== Taf9 (Transcription initiation factor TFIID subunit 9), Drosophila melanogaster ==

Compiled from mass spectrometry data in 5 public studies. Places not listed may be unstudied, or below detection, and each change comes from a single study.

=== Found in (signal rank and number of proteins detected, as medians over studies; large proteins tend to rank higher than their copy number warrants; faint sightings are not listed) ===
- S2R+ cells; no. 2800 of 4200 (1 study)
- prepupa; no. 3900 of 6900 (1 study)
- larva; no. 3400 of 5000 (1 study)

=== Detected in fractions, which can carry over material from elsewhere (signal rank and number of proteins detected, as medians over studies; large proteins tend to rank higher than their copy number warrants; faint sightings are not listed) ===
- embryo, nuclear matrix; no. 200 of 1300 (1 study)
- embryo, nucleus; no. 440 of 3600 (1 study)

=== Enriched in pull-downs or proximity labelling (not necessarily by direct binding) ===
- nuclear extracts of Drosophila S2 cells; hangover-GFP anti-GFP IP vs untagged control anti-GFP IP: 3.8x (n=3)